# Dmel\CG8003 LD35289p, Drosophila melanogaster [Q9VTB0]

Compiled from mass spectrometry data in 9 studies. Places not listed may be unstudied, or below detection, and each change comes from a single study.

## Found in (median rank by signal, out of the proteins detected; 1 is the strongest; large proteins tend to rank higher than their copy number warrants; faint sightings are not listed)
- S2 cells (Drosophila melanogaster with Cricket paralysis virus): no. 750 of 1400 (1 study)
- S2 cells: no. 780 of 1400 (1 study)
- testis: no. 1700 of 5700 (1 study)
- prepupa: no. 2000 of 6900 (1 study)
- larva: no. 2000 of 5100 (2 studies, 1300 to 2700)
- head: no. 2200 of 5300 (3 studies, 2100 to 2600)

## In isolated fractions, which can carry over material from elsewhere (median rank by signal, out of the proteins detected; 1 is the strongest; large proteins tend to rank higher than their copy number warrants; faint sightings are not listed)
- L2-4 cells, soluble nuclear extract: no. 710 of 3800 (1 study)
- L2-4 cells, cytoplasm: no. 740 of 3300 (1 study)
- L2-4 cells, chromatin: no. 750 of 3400 (1 study)
- L2-4 cells, membranes: no. 1000 of 3900 (1 study)

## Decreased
- fat body of third instar Drosophila melanogaster larvae | POLγ exonuclease-deficient mtDNA mutator vs tamas wild-type control | 1.6x (n=4)

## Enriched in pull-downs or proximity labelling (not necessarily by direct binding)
- anti-GFP pull-downs from 0-2 h Drosophila melanogaster embryos expressing cytoplasmic GFP | GFP-Aub pull-down vs GFP alone | 4.3x (n=4)